Title: Danio rerio Zinc finger RNA-binding protein (zfr) [Q6PCR6]

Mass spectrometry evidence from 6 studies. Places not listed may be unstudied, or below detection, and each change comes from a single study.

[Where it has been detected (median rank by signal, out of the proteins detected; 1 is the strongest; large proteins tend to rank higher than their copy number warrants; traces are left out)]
• brain: no. 530 of 800 (1 study)
• embryo: no. 1800 of 7700 (1 study)
• PAC2 cells: no. 1700 of 6400 (1 study)
• atrium: no. 2700 of 5300 (1 study)
• ventricle: no. 2800 of 5000 (1 study)
• larval trunk: no. 3500 of 5700 (1 study)

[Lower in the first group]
• whole eyes of adult zebrafish; bbs1 knockout vs wild type: 3.7-fold (n=4)